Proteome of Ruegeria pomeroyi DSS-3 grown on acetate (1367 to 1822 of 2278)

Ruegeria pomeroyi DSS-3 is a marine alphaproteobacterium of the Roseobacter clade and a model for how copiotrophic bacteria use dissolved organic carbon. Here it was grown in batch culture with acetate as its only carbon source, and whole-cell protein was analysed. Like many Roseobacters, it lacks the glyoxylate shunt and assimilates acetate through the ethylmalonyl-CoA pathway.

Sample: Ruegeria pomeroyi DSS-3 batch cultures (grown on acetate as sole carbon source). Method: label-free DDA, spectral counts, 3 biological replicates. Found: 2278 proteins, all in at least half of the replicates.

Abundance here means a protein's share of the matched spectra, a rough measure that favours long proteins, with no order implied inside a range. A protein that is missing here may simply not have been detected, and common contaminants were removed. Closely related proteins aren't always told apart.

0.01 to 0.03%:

| id | protein |
| --- | --- |
| dmdA | Dimethylsulfoniopropionate demethylase DmdA |
| dut | Deoxyuridine 5'-triphosphate nucleotidohydrolase |
| fabZ | 3-hydroxyacyl-[acyl-carrier-protein] dehydratase FabZ |
| folE2 | GTP cyclohydrolase FolE2 |
| hisB | Imidazoleglycerol-phosphate dehydratase |
| ispDF | Bifunctional enzyme IspD/IspF |
| ispE | 4-diphosphocytidyl-2-C-methyl-D-erythritol kinase |
| kynA | Tryptophan 2,3-dioxygenase |
| miaA | tRNA dimethylallyltransferase |
| mnmE | tRNA modification GTPase MnmE |
| mraZ | Transcriptional regulator MraZ |
| nadD | Probable nicotinate-nucleotide adenylyltransferase |
| pqqB | Coenzyme PQQ synthesis protein B |
| queA | S-adenosylmethionine:tRNA ribosyltransferase-isomerase |
| queC | 7-cyano-7-deazaguanine synthase |
| queF | NADPH-dependent 7-cyano-7-deazaguanine reductase |
| rpiA | Ribose-5-phosphate isomerase A |
| rplW | Large ribosomal subunit protein uL23 |
| rsmA | Ribosomal RNA small subunit methyltransferase A |
| SPO0013 |  |
| SPO0026 | PolyA polymerase family protein |
| SPO0029 |  |
| SPO0041 | SH3b domain-containing protein |
| SPO0080 | Organic solvent tolerance-like N-terminal domain-containing protein |
| SPO0086 | Lipoprotein, putative |
| SPO0113 |  |
| SPO0123 | Membrane protein, putative |
| SPO0125 | Phytase-like domain-containing protein |
| SPO0134 | Glycolipid-binding domain-containing protein |
| SPO0136 | Glutamine amidotransferase domain-containing protein |
| SPO0137 | N-terminal double-transmembrane domain protein |
| SPO0141 | DNA binding protein, putative |
| SPO0163 | histidine kinase |
| SPO0167 | Methyltransferase |
| SPO0187 | DNA-binding response regulator |
| SPO0219 |  |
| SPO0223 | Transcriptional regulator, AsnC family |
| SPO0235 |  |
| SPO0277 | MiaB-like tRNA modifying enzyme |
| SPO0292 | Efflux transporter, RND family, MFP subunit |
| SPO0293 | Transporter, AcrB/AcrD/AcrF family |
| SPO0331 | Thiol:disulfide interchange protein, putative |
| SPO0344a | Peptidase S9 prolyl oligopeptidase catalytic domain-containing protein |
| SPO0348 | Uncharacterized protein |
| SPO0373 | Helicase, ATP-dependent, putative |
| SPO0385 | 2-hydroxychromene-2-carboxylate isomerase |
| SPO0421 |  |
| SPO0428 | Amino acid deaminase, putative |
| SPO0429 | Metallo-beta-lactamase family protein |
| SPO0433 | ABC transporter, permease protein |
| SPO0456 | DUF4389 domain-containing protein |
| SPO0461 | ParA family protein |
| SPO0462 | Antibiotic biosynthesis monooxygenase domain protein |
| SPO0483 | Microcystin dependent protein, putative |
| SPO0518 | ATPase |
| SPO0520 | Glutamate/glutamine/aspartate/asparagine ABC transporter, permease protein |
| SPO0551 | Glycosyl transferase family 28 C-terminal domain-containing protein |
| SPO0552 | Phosphoglycerate mutase family protein |
| SPO0554 | Glycosyl transferase, group 1 family protein |
| SPO0567 | Oxidoreductase, FAD-binding protein |
| SPO0582 |  |
| SPO0602 |  |
| SPO0679 |  |
| SPO0729 | DUF374 domain-containing protein |
| SPO0734 | PaaX domain protein |
| SPO0786 | Thioesterase family protein |
| SPO0787 |  |
| SPO0801 |  |
| SPO0806 |  |
| SPO0836 | Thioesterase family protein |
| SPO0861 |  |
| SPO0876a | Surface antigen domain-containing protein |
| SPO0888 | Acetyltransferase, GNAT family |
| SPO0891 | Alkylphosphonate utilization protein PhnM, putative |
| SPO0938 | Phosphomannomutase |
| SPO0943 | Iron-binding zinc finger CDGSH type domain-containing protein |
| SPO1001 |  |
| SPO1007 | Mce/MlaD domain-containing protein |
| SPO1014 | AMP-binding enzyme |
| SPO1015 | 3-hydroxybutyrate dehydrogenase, putative |
| SPO1023 | Response regulator |
| SPO1048 | Restriction endonuclease type II NotI domain-containing protein |
| SPO1083 |  |
| SPO1094a | Uncharacterized protein |
| SPO1123 |  |
| SPO1132 | Quaternary amine transport ATP-binding protein |
| SPO1139 |  |
| SPO1214 | Hippurate hydrolase |
| SPO1220 | Uncharacterized protein |
| SPO1241 | Uncharacterized protein |
| SPO1242 |  |
| SPO1250 | Lipoprotein, putative |
| SPO1259 | TIGR02453 family protein |
| SPO1303 | Fructosyl-amino acid oxidase, putative |
| SPO1321 | Thiamine diphosphokinase |
| SPO1323 |  |
| SPO1331 | Lipoprotein |
| SPO1334 | DUF4440 domain-containing protein |
| SPO1335 | Transcriptional regulator, Crp/Fnr family |
| SPO1356a | Signal transduction |
| SPO1390 | Thioredoxin domain protein, DsbA family |
| SPO1438 | Uncharacterized protein |
| SPO1454 | TRAP dicarboxylate transporter, DctP subunit |
| SPO1514 | Uncharacterized protein |
| SPO1515 | Cytochrome c550, putative |
| SPO1623 | histidine kinase |
| SPO1632 |  |
| SPO1681 |  |
| SPO1683 | NIF system FeS cluster assembly NifU N-terminal domain-containing protein |
| SPO1694 | Carbohydrate kinase, pfkB family |
| SPO1700 | D-isomer specific 2-hydroxyacid dehydrogenase family protein |
| SPO1732 |  |
| SPO1735 | Uncharacterized protein |
| SPO1784 | Cupin type-2 domain-containing protein |
| SPO1785 | ABC transporter, ATP-binding protein |
| SPO1802 | Uncharacterized protein |
| SPO1845 | Oxidoreductase, molybdopterin-binding protein |
| SPO1902 | Transcription regulator, TetR family |
| SPO1937 | Branched-chain amino acid ABC transporter, ATP-binding protein |
| SPO1940 | Glucose/Sorbosone dehydrogenase domain-containing protein |
| SPO1948 |  |
| SPO1974 | Autoinducer-binding transcriptional regulator, LuxR family |
| SPO1978 | Uncharacterized protein |
| SPO1995 | ABC transporter, ATP-binding/permease protein |
| SPO2026 | Xaa-Pro dipeptidyl-peptidase-like domain-containing protein |
| SPO2149 |  |
| SPO2174 | Metallo-beta-lactamase family protein |
| SPO2180 | Uncharacterized protein |
| SPO2184 | Catalase |
| SPO2185 | Universal stress protein family protein |
| SPO2193 |  |
| SPO2208 | Methyltransferase domain-containing protein |
| SPO2214 |  |
| SPO2221 | von Willebrand factor type A domain protein |
| SPO2243 | Uncharacterized protein |
| SPO2273 | Acetyltransferase, GNAT family |
| SPO2279 | Lipid/polyisoprenoid-binding YceI-like domain-containing protein |
| SPO2284 | Transglycosylase SLT domain protein |
| SPO2296 | Transglycosylase SLT domain-containing protein |
| SPO2341a | Lipoprotein |
| SPO2397 |  |
| SPO2422 | D-isomer specific 2-hydroxyacid dehydrogenase family protein |
| SPO2464 |  |
| SPO2477 |  |
| SPO2487 | 3-hydroxyacyl-CoA dehydrogenase, type II |
| SPO2488 | ABC transporter, ATP-binding protein |
| SPO2491 | DUF177 domain-containing protein |
| SPO2499 | Uncharacterized protein |
| SPO2506 | Iron-sulfur cluster assembly family protein |
| SPO2510 |  |
| SPO2517 | Peptidase, M48 family |
| SPO2562 |  |
| SPO2575 | DNA-binding response regulator, LuxR family |
| SPO2581 | DNA-binding protein, putative |
| SPO2620 | Iron-sulfur cluster assembly accessory protein |
| SPO2636 | Oxidoreductase probably involved in sulfite reduction |
| SPO2646 | AAA+ ATPase domain-containing protein |
| SPO2691 | DNA alkylation repair enzyme |
| SPO2693 | Hint domain-containing protein |
| SPO2736 | GIY-YIG domain-containing protein |
| SPO2763 |  |
| SPO2764 |  |
| SPO2790 |  |
| SPO2795 | Aminotransferase, DegT/DnrJ/EryC1/StrS family |
| SPO2798 | DNA alkylation repair enzyme |
| SPO2800 |  |
| SPO2801 |  |
| SPO2806 | Cytosine deaminase, putative |
| SPO2811 | Amidohydrolase family protein |
| SPO2823 |  |
| SPO2869 |  |
| SPO2883 | Thiamine pyrophosphate-binding domain protein |
| SPO2887 | Tetratricopeptide repeat protein 38 |
| SPO2899 | Selenide,water dikinase, putative |
| SPO2911 | Thioesterase family protein |
| SPO2917 | Glutathione S-transferase family protein |
| SPO2924 | Uncharacterized protein |
| SPO2927 |  |
| SPO2928 |  |
| SPO2949 | Endoribonuclease L-PSP family protein |
| SPO2956 | Guanine deaminase |
| SPO2959 | DNA-binding protein, putative |
| SPO2963 | Membrane protein, putative |
| SPO2976 | UPF0173 metal-dependent hydrolase SPO2976 |
| SPO2990 | RRN7-type domain-containing protein |
| SPO3058 | Sulfate transporter family protein |
| SPO3110 | TonB domain protein, putative |
| SPO3114 | Uncharacterized protein |
| SPO3120 |  |
| SPO3127 |  |
| SPO3175 | Extensin-like C-terminal domain-containing protein |
| SPO3180 |  |
| SPO3187 |  |
| SPO3195 | Histone deacetylase family protein |
| SPO3217 |  |
| SPO3242 | YbaK/prolyl-tRNA synthetase domain protein |
| SPO3260 | Methyltransferase-like protein |
| SPO3291 | Branched-chain amino acid ABC transporter, periplasmic branched-chain amino acid binding protein, putative |
| SPO3312 | Uncharacterized protein |
| SPO3319 | Peptide O-xylosyltransferase |
| SPO3326 | (S)-ureidoglycine aminohydrolase cupin domain-containing protein |
| SPO3361 | DNA recombination protein RmuC homolog |
| SPO3364 |  |
| SPO3400 | Aminomethyl transferase family protein |
| SPO3414 | Lipoprotein, putative |
| SPO3427 |  |
| SPO3429 | Pyridoxal phosphate homeostasis protein |
| SPO3454 | OmpR/PhoB-type domain-containing protein |
| SPO3491 | Methyltransferase, UbiE/COQ5 family |
| SPO3496 | Small-conductance mechanosensitive channel |
| SPO3511 | Uncharacterized protein |
| SPO3529 |  |
| SPO3546 | Zinc metallopeptidase, putative |
| SPO3573 | NADPH-dependent FMN reductase domain protein |
| SPO3581 |  |
| SPO3596 | Pyridoxamine 5'-phosphate oxidase family protein |
| SPO3606 | Dipeptide epimerase |
| SPO3611 | PA14 domain-containing protein |
| SPO3640 | Peptidase, family S49 |
| SPO3661 | Allophanate hydrolase family protein |
| SPO3673 | Type I secretion target repeat protein |
| SPO3679 | Major pilin protein fimA |
| SPO3731 | Glycerophosphoryl diester phosphodiesterase, putative |
| SPO3755 | NAD-dependent epimerase/dehydratase domain-containing protein |
| SPO3769 | CENP-V/GFA domain-containing protein |
| SPO3822 | HAD-superfamily hydrolase, subfamily IA, variant 1 family protein |
| SPO3832 | Ornithine cyclodeaminase/mu-crystallin family protein |
| SPO3842 | Rubrerythrin diiron-binding domain-containing protein |
| SPO3867 |  |
| SPO3883 | Lipoprotein, putative |
| SPO3885 | peptidoglycan lytic exotransglycosylase |
| SPO3892 | Nucleoside triphosphate pyrophosphatase |
| SPOA0017 |  |
| SPOA0069 | Polar amino acid uptake family ABC transporter, periplasmic substrate-binding protein |
| SPOA0074 | SnoaL-like domain-containing protein |
| SPOA0079 | Ribonuclease, Rne/Rng family |
| SPOA0138 | DUF2948 domain-containing protein |
| SPOA0206 | Transcriptional regulator, Crp/Fnr family |
| SPOA0290 | HTH DNA binding domain-containing protein |
| SPOA0323 | Cyclic nucleotide-binding protein |
| SPOA0336 | Transcriptional regulator, LacI family |
| SPOA0345 | Oxidoreductase, aldo/keto reductase family |
| SPOA0418 | Acetolactate synthase, large subunit, putative |
| SPOA0452 | Transcriptional regulator, MarR family |
| tdm | Trimethylamine-oxide aldolase |
| trmD | tRNA (guanine-N(1)-)-methyltransferase |
| truA | tRNA pseudouridine synthase A |
| xseA | Exodeoxyribonuclease 7 large subunit |

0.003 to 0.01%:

| gene or accession | protein |
| --- | --- |
| ccmA | Cytochrome c biogenesis ATP-binding export protein CcmA |
| coaX | Type III pantothenate kinase |
| cobD | Cobalamin biosynthesis protein CobD |
| dmdD | Methylthioacryloyl-CoA hydratase |
| dxr | 1-deoxy-D-xylulose 5-phosphate reductoisomerase |
| gpsA | Glycerol-3-phosphate dehydrogenase [NAD(P)+] |
| hisE | Phosphoribosyl-ATP pyrophosphatase |
| idi | Isopentenyl-diphosphate Delta-isomerase |
| murB | UDP-N-acetylenolpyruvoylglucosamine reductase |
| murD | UDP-N-acetylmuramoylalanine--D-glutamate ligase |
| mutM | Formamidopyrimidine-DNA glycosylase |
| nuoH | NADH-quinone oxidoreductase subunit H |
| pqqC | Pyrroloquinoline-quinone synthase |
| recR | Recombination protein RecR |
| rimM | Ribosome maturation factor RimM |
| rnhB | Ribonuclease HII |
| rpmI | Large ribosomal subunit protein bL35 |
| ruvA | Holliday junction branch migration complex subunit RuvA |
| SPO0007 | dITP/XTP pyrophosphatase |
| SPO0020 |  |
| SPO0081 | Lipopolysaccharide export system protein LptC |
| SPO0093 |  |
| SPO0138 | DUF58 domain-containing protein |
| SPO0140 | Proteophosphoglycan |
| SPO0166 | N-methylproline demethylase, putative |
| SPO0209 | Na/Pi-cotransporter family protein |
| SPO0278 |  |
| SPO0297 | Threonylcarbamoyl-AMP synthase |
| SPO0308 |  |
| SPO0337 |  |
| SPO0338 | Cell division permease protein FtsX, putative |
| SPO0354 | DUF1737 domain-containing protein |
| SPO0371 |  |
| SPO0403 | GST N-terminal domain-containing protein |
| SPO0417 |  |
| SPO0419 |  |
| SPO0434 | ABC transporter, ATP-binding protein |
| SPO0463 | Universal stress family protein |
| SPO0491a | DUF304 domain-containing protein |
| SPO0504a | Uncharacterized protein |
| SPO0540 | Mercuric reductase, putative |
| SPO0549 | S-adenosyl-L-methionine methyltransferase |
| SPO0641 | Methyltransferase |
| SPO0701 |  |
| SPO0702 | Oligopeptide ABC transporter, ATP-binding protein |
| SPO0713 | Nucleotide-binding protein SPO0713 |
| SPO0743 | Transcriptional regulator, TetR family |
| SPO0752 | Phenylacetic acid degradation protein, putative |
| SPO0761 | Cyclase family protein |
| SPO0762 | Transcriptional regulator, GntR family |
| SPO0774 | Acyl-CoA dehydrogenase family protein |
| SPO0785 | 2-dehydro-3-deoxygalactonokinase, putative |
| SPO0814 | MaoC domain protein |
| SPO0830 | Xanthine dehydrogenase family protein, small/large subunits |
| SPO0845 | SGNH/GDSL hydrolase family protein |
| SPO0851 | Glycosyl transferase, WecB/TagA/CpsF family |
| SPO0885 | Hydrolase, alpha/beta fold family |
| SPO0912 |  |
| SPO0951 | Uncharacterized protein |
| SPO0972 |  |
| SPO1005 | Endoribonuclease L-PSP family protein |
| SPO1030 | Metallo-beta-lactamase family protein |
| SPO1044a | Uncharacterized protein |
| SPO1045 | HEPN domain-containing protein |
| SPO1076 | TrkA-C domain protein |
| SPO1111 | Putative hydro-lyase SPO1111 |
| SPO1128 | Uncharacterized protein |
| SPO1140 |  |
| SPO1152 | Twin-arginine translocation pathway signal sequence domain protein, putative |
| SPO1176 | Ser/Thr protein phosphatase family protein |
| SPO1243 | Elongation factor P |
| SPO1254 | Uncharacterized protein |
| SPO1302 | Glutamine synthetase family protein |
| SPO1313 |  |
| SPO1346 | Transcriptional regulator, LuxR family/sensory box protein |
| SPO1361 | Multicopper oxidase domain protein |
| SPO1362 | dihydroneopterin aldolase |
| SPO1374 | Pyrimidine 5'-nucleotidase |
| SPO1384 | Transcriptional regulator, MarR family |
| SPO1424 | Glutathione-regulated potassium-efflux system protein |
| SPO1432 | Rhodanese domain protein |
| SPO1444 | Glycosyl transferase, group 2 family protein |
| SPO1552 | ABC transporter, periplasmic substrate-binding protein, putative |
| SPO1579 | Aminomethyl transferase family protein |
| SPO1605 | Amidohydrolase 3 domain-containing protein |
| SPO1628 | Aminomethyl transferase family protein |
| SPO1629 | DUF2254 domain-containing protein |
| SPO1643 | Methanethiol oxidase |
| SPO1658 | Oligopeptide/dipeptide ABC transporter, permease protein |
| SPO1671 | Outer membrane protein, OmpH family |
| SPO1685 | tRNA synthetase, class I family protein |
| SPO1701 | Dihydrodipicolinate synthase family protein |
| SPO1739 | Uncharacterized protein |
| SPO1748 | Uncharacterized protein |
| SPO1755 |  |
| SPO1767 | Acetyltransferase, GNAT family |
| SPO1769 | Uncharacterized protein |
| SPO1844 |  |
| SPO1897 | Uncharacterized protein |
| SPO1938 | Branched-chain amino acid ABC transporter, ATP-binding protein |
| SPO1957 | Oxidoreductase, short chain dehydrogenase/reductase family |
| SPO1966 | Oxidoreductase, short chain dehydrogenase/reductase family |
| SPO1968 | Acyl-CoA dehydrogenase family protein |
| SPO1991 | DUF2059 domain-containing protein |
| SPO1992 | DUF2059 domain-containing protein |
| SPO2021 | UPF0145 protein SPO2021 |
| SPO2022 | Class I SAM-dependent methyltransferase |
| SPO2024 | Cysteine desulfurase |
| SPO2032 | DUF1330 domain-containing protein |
| SPO2035 | Gamma-glutamyl kinase |
| SPO2040 | CaiB/BaiF family protein |
| SPO2047 |  |
| SPO2058 | Nickel uptake substrate-specific transmembrane region |
| SPO2060 | Kinase, pfkB family |
| SPO2068 | DNA-binding protein, putative |
| SPO2075 | Component of SufBCD complex |
| SPO2082 |  |
| SPO2103 | Glutathione-dependent peroxiredoxin |
| SPO2105 | Transcriptional regulator, LysR family |
| SPO2121 |  |
| SPO2132 |  |
| SPO2162 | DUF1638 domain-containing protein |
| SPO2165 | Fe-S metabolism associated family protein |
| SPO2197 | Tetracycline resistance protein |
| SPO2287 | Acyl-homoserine-lactone synthase |
| SPO2293 |  |
| SPO2339 | Enoyl-CoA hydratase/isomerase family protein |
| SPO2369 | DNA-binding response regulator, LuxR family |
| SPO2400 |  |
| SPO2419 | Fumarylacetoacetase-like C-terminal domain-containing protein |
| SPO2421 | NAD-dependent epimerase/dehydratase domain-containing protein |
| SPO2424 |  |
| SPO2434 | Transcriptional regulator, GntR family |
| SPO2440 | Metallopeptidase, family M24 |
| SPO2452 | DNA polymerase III, chi subunit, putative |
| SPO2476 | Lipoprotein, putative |
| SPO2478 | RNA helicase |
| SPO2560 |  |
| SPO2570 | Glyoxalase family protein |
| SPO2596 |  |
| SPO2649 | Glycosyl transferase, group 2 family protein |
| SPO2652a | Polyketide cyclase |
| SPO2675 | CvpA family protein |
| SPO2734 |  |
| SPO2749 | Membrane protein, putative |
| SPO2815 | Peptide/nickel/opine uptake family ABC transporter, permease protein |
| SPO2816 | Peptide/nickel/opine uptake family ABC transporter, permease protein |
| SPO2861 | Metal-binding protein |
| SPO2867 |  |
| SPO2893 |  |
| SPO2895 |  |
| SPO2898 |  |
| SPO2901 | Abasic site processing protein |
| SPO2908 |  |
| SPO2936 | Lipoprotein |
| SPO2955 |  |
| SPO2957 | Hydroxydechloroatrazine ethylaminohydrolase, putative |
| SPO2974 | Invasion protein IbeA |
| SPO2982 | TsaA-like domain-containing protein |
| SPO3025 | Enoyl-CoA hydratase/isomerase family protein |
| SPO3026 | Strictosidine synthase family protein |
| SPO3031 |  |
| SPO3037 | DNA-binding response regulator, LysR family |
| SPO3054 | Protein EcsC |
| SPO3069 | Ribosomal-protein-alanine acetyltransferase, putative |
| SPO3093 | TPR domain protein |
| SPO3126 | Sigma factor regulator PrtR, putative |
| SPO3193 | Lysophospholipase |
| SPO3221 | Uncharacterized protein |
| SPO3280 |  |
| SPO3305 | Phosphoglycerate mutase family protein |
| SPO3336 | Type II secretory pathway, component PulF |
| SPO3362 |  |
| SPO3384 | Methyltransferase, FkbM family |
| SPO3405 | GAF domain-containing protein |
| SPO3520 | Copper-translocating P-type ATPase |
| SPO3540 | DNA polymerase III subunits gamma and tau |
| SPO3567 | Ribonuclease T2 family protein |
| SPO3621 | Transcriptional regulator, GntR family |
| SPO3625 |  |
| SPO3633 | Molybdopterin synthase catalytic subunit |
| SPO3636 | Beta-lactamase, putative |
| SPO3647 | CAIB/BAIF family protein |
| SPO3660 | Urea amidolyase-like protein |
| SPO3680 | Endoribonuclease L-PSP family protein |
| SPO3685 | Winged helix-turn-helix domain-containing protein |
| SPO3692 | Monooxygenase, putative |
| SPO3703 |  |
| SPO3763 |  |
| SPO3863 | HD domain protein |
| SPO3887 |  |
| SPO3896 | Transcriptional regulator, TetR family |
| SPOA0009 | Hemolysin, putative |
| SPOA0013 | ATP-dependent Clp protease proteolytic subunit |
| SPOA0043 |  |
| SPOA0082 | ATPase AAA-type core domain-containing protein |
| SPOA0083 | Uncharacterized protein |
| SPOA0242 | Transcriptional regulator, LacI family |
| SPOA0252 | Transcriptional regulator, LacI family |
| SPOA0280 | TRAP dicarboxylate transporter, DctP subunit, putative |
| SPOA0301 | Transcriptional regulator, GntR family |
| SPOA0309 | Sulfoacetaldehyde acetyltransferase |
| SPOA0324 | Glutamyl-tRNA synthetase |
| SPOA0338 | Transcriptional regulator, LysR family |
| SPOA0357 | Regulatory protein VirG |
| SPOA0423 | Transcriptional regulator, TetR family |
| SPOA0424 |  |
| tgt | Queuine tRNA-ribosyltransferase |